Bos taurus Fibulin-5 (FBLN5) [Q5EA62]

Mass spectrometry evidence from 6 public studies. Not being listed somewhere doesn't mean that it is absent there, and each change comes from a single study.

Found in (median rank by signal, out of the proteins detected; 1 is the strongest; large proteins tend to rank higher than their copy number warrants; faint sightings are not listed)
• rumen epithelium — #770 of 3000 (1 study)
• corpus luteum — #910 of 1700 (1 study)
• anterior pituitary — #2200 of 3800 (1 study)
• arcuate nucleus — #2500 of 4300 (1 study)

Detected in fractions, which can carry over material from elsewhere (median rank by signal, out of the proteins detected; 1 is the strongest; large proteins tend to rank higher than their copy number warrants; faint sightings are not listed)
• ovarian medulla, decellularized extracellular matrix — #52 of 2200 (1 study)
• ovarian cortex, decellularized extracellular matrix — #110 of 1900 (1 study)
• oviduct, decellularized extracellular matrix — #180 of 2500 (1 study)
• endometrium, decellularized extracellular matrix — #240 of 1900 (1 study)

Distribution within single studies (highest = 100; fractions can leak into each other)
• ovarian medulla decellularized extracellular matrix 100, ovarian cortex decellularized extracellular matrix 38, oviduct decellularized extracellular matrix 21, endometrium decellularized extracellular matrix 12

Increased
• corpus luteum of German Fleckvieh dairy cows; estrous cycle day 8-12 vs day 5-7: 2.4× (n=8)

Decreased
• small extracellular vesicles isolated by ultracentrifugation from foetal bovine serum; heat inactivation after EV depletion vs no heat inactivation: 1.5× (n=3)

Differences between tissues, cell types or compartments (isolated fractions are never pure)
• Bos taurus decellularized extracellular matrix; ovarian cortex vs ovarian medulla: 2.6× lower (n=10)